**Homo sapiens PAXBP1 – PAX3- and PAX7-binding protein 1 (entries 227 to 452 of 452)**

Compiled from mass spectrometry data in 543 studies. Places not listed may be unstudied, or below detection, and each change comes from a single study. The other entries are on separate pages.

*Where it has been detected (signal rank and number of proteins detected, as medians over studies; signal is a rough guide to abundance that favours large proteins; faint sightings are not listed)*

• Huh7 xenograft tumor (Homo sapiens with Mus musculus) — rank 2900 of 4400 (1 study)
• blood neutrophils — rank 3000 of 4700 (2 studies, 2500 to 3400)
• iPSC-derived cardioids — rank 3000 of 4600 (1 study)
• A673 cells — rank 3400 of 5900 (2 studies, 3200 to 3600)
• BeWo b30 cells — rank 2700 of 4000 (1 study)
• ME-1 cells — rank 3300 of 5800 (1 study)
• KG-1 cells — rank 3400 of 6000 (1 study)
• iPSC-derived microglia — rank 3600 of 6700 (2 studies, 3400 to 3800)
• KM12L4a cells — rank 3300 of 5600 (1 study)
• lymphoma cell lines — rank 4200 of 9100 (1 study)
• neurons — rank 3300 of 5800 (1 study)
• melanoma cells — rank 3800 of 7400 (1 study)
• NB4 cells — rank 3400 of 6000 (1 study)
• granulosa cells — rank 3200 of 5200 (2 studies, 3100 to 3300)
• brain organoids (Homo sapiens with Oropouche virus) — rank 3200 of 5200 (1 study)
• urothelial cells — rank 3800 of 7500 (1 study)
• lung microvascular endothelial cells — rank 3000 of 4600 (1 study)
• HK-2 cells (Homo sapiens with Severe acute respiratory syndrome coronavirus 2) — rank 2900 of 4300 (1 study)
• mesenchymal stem cells — rank 3700 of 6900 (2 studies, 3200 to 4200)
• NCI-H1975 cells — rank 4000 of 7900 (1 study)
• renal proximal tubular epithelial cells — rank 3900 of 7500 (1 study)
• OCI-AML2 cells — rank 3500 of 6100 (1 study)
• SW1990 cells — rank 3700 of 7000 (1 study)
• Mono-Mac-6 cells — rank 3400 of 6000 (1 study)
• SKOV3-IP1 cells — rank 3500 of 6300 (1 study)
• iPSC-derived endothelial cells — rank 3700 of 6700 (1 study)
• SK-MEL-239 cells — rank 3100 of 4700 (1 study)
• OECM-1 cells — rank 3700 of 6700 (1 study)
• urothelial cells (Homo sapiens with BK polyomavirus) — rank 3900 of 7500 (1 study)
• mobilized peripheral blood CD34+ cells — rank 4100 of 8300 (1 study)
• LNCaP cells — rank 3700 of 6600 (3 studies, 3600 to 4000)
• double-positive cells — rank 3400 of 5800 (1 study)
• AML cells — rank 3500 of 6000 (3 studies, 2200 to 3900)
• BT-549 cells — rank 3900 of 7200 (2 studies, 3300 to 4400)
• SNU-423 cells — rank 3700 of 6600 (1 study)
• renal proximal tubular epithelial cells (Homo sapiens with BK polyomavirus) — rank 3900 of 7500 (1 study)
• OCI-AML3 cells — rank 3200 of 5100 (2 studies, 2800 to 3600)
• H4 cells — rank 3300 of 5100 (1 study)
• gastric cancer cell lines — rank 3900 of 7500 (1 study)
• tumor — rank 3600 of 6200 (1 study)
• LS1034 cells — rank 4100 of 7900 (1 study)
• MFM223 and MDA-MB-231 cells — rank 3800 of 6900 (1 study)
• leukemic stem/progenitor cells — rank 4000 of 7800 (1 study)
• KM12C cells — rank 3800 of 6800 (1 study)
• SET-2 cells — rank 3500 of 5900 (1 study)
• AMO-1 cells — rank 3300 of 5300 (1 study)
• Caco-2 cells (Homo sapiens with Severe acute respiratory syndrome coronavirus 2) — rank 3600 of 6300 (2 studies, 3300 to 4000)
• MDA-MB-468 cells — rank 3600 of 6200 (4 studies, 2500 to 4000)
• stem cell-derived cerebral organoids — rank 3400 of 5600 (1 study)
• LS174T cells — rank 3600 of 6000 (1 study)
• fibroblasts — rank 3900 of 7300 (3 studies, 3900 to 4300)
• A549 cells — rank 4000 of 7500 (11 studies, middle half 3500 to 4400)
• KM12SM cells — rank 3800 of 6700 (1 study)
• BLM cells — rank 4100 of 7700 (1 study)
• iPSC-derived macrophages — rank 4500 of 9100 (1 study)
• T47D cells — rank 3600 of 5900 (3 studies, 3100 to 4000)
• breast tumor — rank 3200 of 4600 (3 studies, 2800 to 4500)
• MD55A3 cells — rank 4100 of 7700 (1 study)
• lung — rank 4600 of 9800 (2 studies, 4600 to 4700)
• telencephalic organoids — rank 3600 of 5900 (1 study)
• medulloblastoma tumor — rank 4300 of 8300 (1 study)
• osteoblasts — rank 4000 of 7100 (1 study)
• A549-hACE2 cells (Homo sapiens with Severe acute respiratory syndrome coronavirus 2) — rank 3900 of 6700 (1 study)
• OCI-AML5 cells — rank 3600 of 5900 (1 study)
• glioma stem cells — rank 4400 of 8500 (2 studies, 3700 to 5000)
• pelvis — rank 3500 of 5400 (1 study)
• GAMG cells — rank 4000 of 7000 (2 studies, 3700 to 4200)
• MDA-MB-231-LM2 cells — rank 3600 of 5600 (1 study)
• SK-MEL-2 cells — rank 3900 of 6600 (1 study)
• cerebral organoids — rank 4200 of 7500 (3 studies, 3500 to 4300)
• SaOS-2 cells — rank 4000 of 7000 (1 study)
• EOL-1 cells — rank 3700 of 5900 (1 study)
• A549-hACE2 cells — rank 3900 of 6700 (1 study)
• Calu-3 cells — rank 4200 of 7400 (2 studies, 3700 to 4600)
• RS4;11 cells — rank 3700 of 5800 (1 study)
• AsPC-1 cells — rank 3900 of 6700 (1 study)
• QBI-293 cells — rank 4000 of 7000 (1 study)
• 293T cells (Homo sapiens with Severe acute respiratory syndrome coronavirus 2) — rank 4200 of 7600 (1 study)
• SKM-1 cells — rank 3700 of 6000 (1 study)
• SK-BR-3 cells — rank 3600 of 5700 (2 studies, 3600 to 3700)
• dermal microvascular endothelial cells — rank 3900 of 6500 (1 study)
• cortical organoids — rank 3400 of 4800 (1 study)
• 293T cells — rank 4200 of 7600 (1 study)
• mammary xenograft tumor (Homo sapiens with Mus musculus) — rank 4400 of 8100 (1 study)
• exocrine pancreas — rank 3700 of 5800 (2 studies, 3200 to 4300)
• testis — rank 3700 of 5700 (1 study)
• prostate cancer organoids — rank 4100 of 7100 (1 study)
• NCI-H292 cells — rank 3800 of 6000 (1 study)
• fibroblasts (Homo sapiens with Murine respirovirus) — rank 4200 of 7300 (1 study)
• Huh7 cells (Homo sapiens with Severe acute respiratory syndrome coronavirus 2) — rank 4300 of 7600 (1 study)
• VL-17A cells — rank 3900 of 6100 (1 study)
• KG-1a cells — rank 3900 of 6000 (1 study)
• HFFF2 cells (Homo sapiens with Human betaherpesvirus 5) — rank 4100 of 6800 (1 study)
• transplanted colon organoids — rank 4100 of 6700 (1 study)
• T cells — rank 3700 of 5400 (1 study)
• metastatic pancreatic ductal adenocarcinoma tumor — rank 4200 of 7000 (1 study)
• Merkel cell carcinoma xenograft tumor (Homo sapiens with Mus musculus) — rank 5200 of 11000 (1 study)
• MCF7 and T47D cells — rank 4400 of 7400 (1 study)
• iPSC-derived myoblasts — rank 3900 of 5700 (1 study)
• pancreatic tumor — rank 4700 of 8200 (2 studies, 4000 to 5300)
• Ewing sarcoma cells — rank 4400 of 7300 (1 study)
• PL-21 cells — rank 3900 of 5700 (1 study)
• pancreas — rank 4100 of 6200 (1 study)
• SD-1 cells — rank 3900 of 5700 (1 study)
• PEO1 cells — rank 4100 of 6300 (1 study)
• LPS141 cells — rank 4300 of 6600 (1 study)
• ML-2 cells — rank 4000 of 5800 (1 study)
• endothelial colony forming cells — rank 4800 of 8300 (1 study)
• HPAC cells — rank 4100 of 6100 (1 study)
• valve interstitial cells — rank 4600 of 7600 (1 study)
• bone marrow plasma cells — rank 4100 of 5900 (1 study)
• Calu-3 cells (Homo sapiens with Severe acute respiratory syndrome coronavirus 2) — rank 4600 of 7400 (3 studies, 3800 to 4800)
• NCI-H2030 cells — rank 4200 of 6200 (1 study)
• breast — rank 4100 of 5900 (1 study)
• CD8+ CAR-T cells — rank 4300 of 6400 (1 study)
• glioblastoma cells — rank 5000 of 8700 (2 studies, 3900 to 6100)
• pancreatic neuroendocrine neoplasm — rank 4500 of 7000 (1 study)
• colon organoids — rank 4700 of 7500 (1 study)
• kidney tubular epithelial cells — rank 5200 of 9200 (1 study)
• IMR-90 cells — rank 5000 of 8500 (1 study)
• skin organoid epidermis — rank 4600 of 7100 (1 study)
• A549 cells (Homo sapiens with Simian adenovirus Y25 with Severe acute respiratory syndrome coronavirus 2) — rank 4400 of 6400 (1 study)
• dermal fibroblasts — rank 4700 of 7200 (2 studies, 3500 to 5900)
• pancreatic islets — rank 4700 of 6900 (1 study)
• iPSC-derived dopaminergic neurons — rank 5300 of 8800 (1 study)
• MelJuSo cells — rank 4700 of 6700 (1 study)
• kidney tubulointerstitium — rank 4700 of 6800 (1 study)
• WM239A cells — rank 4900 of 7200 (1 study)
• iPSC-derived astrocytes (Homo sapiens with JC polyomavirus) — rank 5000 of 7600 (1 study)
• foreskin fibroblasts — rank 5100 of 7200 (1 study)
• ovarian tumor — rank 5500 of 8100 (2 studies, 4900 to 6100)

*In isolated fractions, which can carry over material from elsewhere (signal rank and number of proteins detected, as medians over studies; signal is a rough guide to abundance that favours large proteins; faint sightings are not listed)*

• RPE1 cells, chromatin — rank 410 of 4600 (1 study)
• HEK293 cells, chromatin — rank 620 of 4500 (1 study)
• HCT116 cells, nucleus — rank 550 of 2500 (2 studies, 460 to 640)
• Huh7 cells, nucleus — rank 750 of 4200 (1 study)
• HEK293F cells, nucleus — rank 1100 of 5100 (1 study)
• K562 cells, NP-40-soluble fraction — rank 1300 of 5400 (1 study)
• fibroblasts, nucleus — rank 1500 of 6600 (1 study)
• fibroblasts, nucleus (Homo sapiens with Murine respirovirus) — rank 1500 of 6600 (1 study)

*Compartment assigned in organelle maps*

• nucleus — U2OS cells, NCI-H1568 cells, NCI-H1975 cells, NCI-H2009 cells, NCI-H727 cells, Flp-In 293 cells, HEK293 cells, iNeurons, CFBE41o- cells
• nucleus, including speckles — HCC827 cells, MCF7 cells, NCI-H322 cells, U251 cells

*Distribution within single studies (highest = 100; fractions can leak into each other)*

• HEL92.1.7 cells 100, HL-60 cells 87, Kasumi-1 cells 82, PLB-985 cells 81, down to MM6 cells 38
• induced pluripotent stem cells 100, iPSC-derived endothelial cells 29, HUVEC 21
• white adipose tissue 100, stromal vascular fraction 24
• HEK293T cells 100, HCT116 cells 85, U2OS cells 56, RPE1 cells 46
• K562 cells 100, Jurkat cells 93, LPS141 cells 72, SK-MEL-147 cells 70, down to A431 cells 44
• MIA PaCa-2 cells 100, SW1990 cells 73, AsPC-1 cells 64, HPAC cells 51, down to PANC-1 cells 32
• fractions of neural stem cells: nucleus 100, whole 32, cytosol 27

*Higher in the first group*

• human Daoy medulloblastoma cells; LIN28B siRNA vs non-targeting control siRNA: 2.9-fold (n=3)
• cytoplasmic fraction of primary human foreskin fibroblasts; HSV-1 RF (3 h) vs mock: 2-fold (n=3)
• polysomes isolated from human Huh7 cells; poliovirus (4 h) vs mock: quantified only in Polio 4 h (n=3)
• human hiPSC-derived Ngn2-induced neurons vs human hiPSCs; Ngn2-induced neurons (18 days) vs hiPSCs: 3.4-fold (n=2)
• human induced pluripotent stem cells 201B7 vs human dermal fibroblasts HDF1388 in culture; iPSC 201B7 vs parental dermal fibroblasts: 2.7-fold (n=3)
• human MDA-MB-435 cells; CPYPP (10 µM, 24 h) vs untreated: 2.2-fold (n=2)
• WHO grade I meningioma tumour tissue from patients; formalin-fixed paraffin-embedded vs fresh frozen preservation: 2.5-fold (n=8)
• human THP-1 cells; Semliki Forest virus infection vs mock: 2-fold (n=4)

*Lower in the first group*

• 10-week cortical organoids differentiated from human induced pluripotent stem cells vs human induced pluripotent stem cells (UCLiOO017-A-1 line); cortical organoids (IDMA medium) vs undifferentiated iPSCs: 2.3-fold (n=3)
• 10-week cortical organoids differentiated from human induced pluripotent stem cells vs human induced pluripotent stem cells (UCLiOO017-A-1 line); cortical organoids (BrainPhys medium) vs undifferentiated iPSCs: 2.5-fold (n=3)
• human HEK293T cells; cysteine-free medium vs complete medium (24 h): 2.1-fold (n=4)
• human HEK293T cells; MG132 vs DMSO in cysteine-free medium: 1.5-fold (n=4)
• H9 human embryonic stem cells differentiating into induced neurons by NGN2 induction; day 2 vs day 0 of neuronal differentiation: 1.3-fold (n=2)
• H9 human embryonic stem cells differentiating into induced neurons by NGN2 induction; day 6 vs day 0 of neuronal differentiation: 1.3-fold (n=2)
• H9 human embryonic stem cells differentiating into induced neurons by NGN2 induction; day 8 vs day 0 of neuronal differentiation: 1.7-fold (n=2)
• H9 human embryonic stem cells differentiating into induced neurons by NGN2 induction; day 10 vs day 0 of neuronal differentiation: 1.6-fold (n=2)
• H9 human embryonic stem cells differentiating into induced neurons by NGN2 induction; day 12 vs day 0 of neuronal differentiation: 1.4-fold (n=2)
• human iPSC-derived cardiomyocytes; day 60 vs day 5 of maturation, wild type: 5.7-fold (n=3)
• human iPSC-derived endothelial cells vs human induced pluripotent stem cells; iPSC-derived endothelial cells (day 21) vs undifferentiated iPSCs: 2.7-fold (n=3)
• human KOLF2.1J iPSCs differentiated into neurons in culture; day 28 of neuronal differentiation vs undifferentiated iPSCs: 1.9-fold (n=5)
• human Ff-I01 iPSCs differentiated into hepatocyte-like cells in 2D culture; day 21 of differentiation vs day 0 iPSCs: 1.4-fold (n=3)
• human K029A melanoma cells; chronic BRAF-inhibitor resistant vs parental, both DMSO-treated: 1.4-fold (n=3)
• NP-40-soluble proteins of human K562 cells; heat shock (0 h recovery) vs mock shock: 1.5-fold (n=3)
• NP-40-soluble proteins of human K562 cells; heat shock (1 h recovery) vs mock shock: 1.6-fold (n=3)
• NP-40-soluble proteins of human K562 cells; heat shock (2 h recovery) vs mock shock: 1.5-fold (n=3)
• NP-40-soluble proteins of human K562 cells; heat shock (3 h recovery) vs mock shock: 1.4-fold (n=3)
• human MDA-MB-231 breast cancer cells; palbociclib (7 days) vs DMSO, in serum-containing medium: 1.4-fold (n=2)
• human ReNcell neural stem cells differentiated into neurons; day 18 vs day 0 of neuronal induction, 2D culture: 1.3-fold (n=2)
• human SUM159 breast cancer cells; MZ1-resistant vs parental: 2.1-fold (n=4)
• tissue-engineered human veins; reconditioning with whole blood vs decellularized: 1.5-fold (n=15)
• human WI-38 fibroblast cells; aging vs control: 1.6-fold

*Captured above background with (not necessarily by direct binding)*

• streptavidin pull-downs of biotinylated proteins from human AD-293 cells transiently expressing BirA* fusions, grown with biotin; BirA*-TLK2 pull-down vs BirA* alone: 7.2-fold (n=9)
• immunoprecipitates from cultured human cells carrying a control Renilla sgRNA; DHX15 pull-down vs control IgG: 140-fold (n=3)
• anti-FLAG pull-downs from human DU145 cells; SpCas9-Flag pull-down vs negative control pull-down: quantified only in SpCas9-Flag (n=3)
• anti-IGF2BP3 or control IgG immunoprecipitates from human HCT116 cells; anti-IGF2BP3 pull-down vs control IgG, DMSO vehicle: quantified only in IGF2BP3 DMSO (n=3)
• anti-IGF2BP3 or control IgG immunoprecipitates from human HCT116 cells; anti-IGF2BP3 pull-down with RNase wash vs control IgG, DMSO vehicle: quantified only in IGF2BP3 DMSO RNase (n=3)
• APEX proximity-labelling streptavidin pull-downs from human HEK293 cells expressing mu-opioid receptor; EYA4-APEX vs cytosolic APEX: 5.9-fold (n=3)
• streptavidin pull-downs of biotinylated proteins from human HEK293 Flp-In T-REx cells expressing FLAG-TurboID constructs; full-length RNPS1-TurboID vs NLS-TurboID control: quantified only in RNPS1 full-length (n=4)
• streptavidin pull-downs of biotinylated proteins from human HEK293 Flp-In T-REx cells expressing FLAG-TurboID constructs; RNPS1 C-terminal deletion-TurboID vs NLS-TurboID control: quantified only in RNPS1 DelC (n=4)
• streptavidin pull-downs of biotinylated proteins from human HEK293 Flp-In T-REx cells expressing FLAG-TurboID constructs; RNPS1 RRM-TurboID vs NLS-TurboID control: quantified only in RNPS1 RRM (n=4)
• streptavidin pull-downs of biotinylated proteins from human HEK293 Flp-In T-REx cells expressing Myc-UltraID constructs; full-length RNPS1-UltraID vs NLS-UltraID control: quantified only in RNPS1 full-length (n=4)
• streptavidin pull-downs from human HEK293 cells; tLT330-BirA*Flag pull-down vs BirA*Flag alone: 4.9-fold (n=3)
• pull-downs from the nuclear fraction of DSP-crosslinked human HEK293-F cells; anti-CCT3 IP vs mock IgG IP, nuclear fraction: quantified only in nucleus CCT3 (n=4)
• BioID streptavidin pull-downs from human HEK293T cells; TRMT112-BirA* pull-down vs eGFP-BirA*: 6.4-fold (n=5)
• anti-GFP pull-downs from human HEK293T cells expressing EGFP-RBM10 vs anti-GFP pull-downs from human HEK293T cells expressing EGFP; EGFP-RBM10 pull-down vs EGFP alone, both untreated: quantified only in RBM10 untreated (n=3)
• streptavidin pull-downs of biotinylated proteins from human HEK293T cells; split TurboID tau repeat domain proximity labeling vs mock transfection: quantified only in split TurboID TauRD (n=6)
• streptavidin pull-downs of biotinylated proteins from live human HEK293T cells expressing APEX2 constructs; APEX2-lamin A fusion vs free APEX2: 2-fold (n=4)
• anti-GFP pull-downs from human MDA-MB-231 cells expressing SRSF7-GFP vs anti-GFP pull-downs from human MDA-MB-231 cells expressing GFP; SRSF7-GFP pull-down vs GFP alone, both with DMSO-free untreated cells: quantified only in SRSF7-GFP DMSO (n=4)
• anti-EVI1 immunoprecipitates from nuclear lysates of human MUTZ3 cells vs IgG control immunoprecipitates from nuclear lysates of human MUTZ3 cells; EVI1 IP vs IgG IP, in 4x PLASS control cells: quantified only in EVI1 IP PLASS (n=3)
• pull-downs from nuclear and chromatin lysates of human THP-1 cells; CDK11 pull-down vs rabbit IgG, DMSO-treated cells: quantified only in CDK11 DMSO (n=3)
• pull-downs from nuclear and chromatin lysates of human THP-1 cells; CDK11 pull-down vs rabbit IgG, OTS964-treated cells: quantified only in CDK11 OTS964 (n=3)
• BioID proximity-labelled proteins from human T-REx HEK293 cells; NS5 BioID vs negative control: 14-fold (n=4)
• streptavidin pull-downs from human U2OS cells expressing myc-BirA* constructs; myc-BirA*-TLE3 proximity labelling vs myc-BirA* alone: quantified only in TLE3 bait (n=2)

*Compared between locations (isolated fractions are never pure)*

• Homo sapiens CD4+ T cells; nucleus vs cytosol, resting cells: 5.2-fold higher (n=3)
• Homo sapiens cultured cells; nucleus vs cytoplasm in mock-infected cells: 38-fold higher (n=4)
• Homo sapiens foreskin fibroblasts; nuclear vs cytoplasmic fraction, mock-infected: 11-fold higher (n=3)
• Homo sapiens HEK293F cells; nuclear fraction vs cytoplasmic fraction: quantified only in nucleus input (n=4)
• Homo sapiens; HUVECs vs iPSCs: 3.8-fold lower (n=3)
• human neural stem cells; nucleus vs whole cell input: 3.1-fold higher (n=4)
• human neural stem cells; nucleus vs cytosol: 3.7-fold higher (n=4)
• Homo sapiens; whole adipose tissue vs stromal vascular fraction: 4.5-fold higher (n=7)

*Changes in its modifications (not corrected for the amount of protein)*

• K164 acetylation (Q9Y5B6): human HAP1 cells; HDAC3 knockout with catalytically inactive HDAC3 vs wild type: 1.6-fold higher (n=3)
• K278 acetylation (Q9Y5B6): human HAP1 cells; MS-275 (3 µM, 24 h) vs untreated: 1.4-fold lower (n=3)
• S154 phosphorylation (Q9Y5B6): human OVCAR5 ovarian cancer cells; cisplatin for 24 h vs untreated, V5 control cells: 2-fold higher (n=4)
• S154 phosphorylation (Q9Y5B6): human OVCAR5 ovarian cancer cells; cisplatin for 24 h vs untreated, V5-CT45 cells: 2.5-fold higher (n=4)
• S155 phosphorylation (Q9Y5B6): human OVCAR5 ovarian cancer cells; cisplatin for 24 h vs untreated, V5-CT45 cells: 1.6-fold higher (n=4)
• S158 phosphorylation (Q9Y5B6): human pancreatic ductal adenocarcinoma cells; copanlisib plus subasumstat (24 h) vs vehicle control (24 h): 1.6-fold lower (n=3)
• S262 phosphorylation (Q9Y5B6): human 59M ovarian cancer cells; CT45 siRNA vs control siRNA, carboplatin: 2.5-fold lower (n=4)
• S262 phosphorylation (Q9Y5B6): human Jurkat T cells; activation for 6 h vs unstimulated: 2.2-fold higher (n=3)
• S262 phosphorylation (Q9Y5B6): human Jurkat T cells; activation for 18 h vs unstimulated: 2.3-fold higher (n=3)
• S262 phosphorylation (Q9Y5B6): human skin-derived mast cells cultured from skin; SCF (8 min) vs untreated: 2.9-fold lower (n=3)
• S262 phosphorylation (Q9Y5B6): human skin-derived mast cells cultured from skin; SCF (30 min) vs untreated: 4.3-fold lower (n=3)
• S262 phosphorylation (Q9Y5B6): human skin-derived mast cells cultured from foreskin tissue; SCF (8 min) vs untreated: 2.9-fold lower (n=3)
• S262 phosphorylation (Q9Y5B6): human skin-derived mast cells cultured from foreskin tissue; SCF (30 min) vs untreated: 4.3-fold lower (n=3)
• S295 phosphorylation (Q9Y5B6): human OVCAR5 ovarian cancer cells; cisplatin for 24 h vs untreated, V5 control cells: 1.9-fold lower (n=4)
• S295 phosphorylation (Q9Y5B6): human OVCAR5 ovarian cancer cells; cisplatin for 24 h vs untreated, V5-CT45 cells: 2-fold lower (n=4)
• S557 and/or S558 phosphorylation (Q9Y5B6): human MM.1S multiple myeloma cells; z-VAD-FMK added to carfilzomib vs carfilzomib alone: 1.6-fold lower (n=3)
• T242 phosphorylation (Q9Y5B6): human ML-1 cells; 10% serum (10 min) vs untreated: 2.9-fold higher (n=4)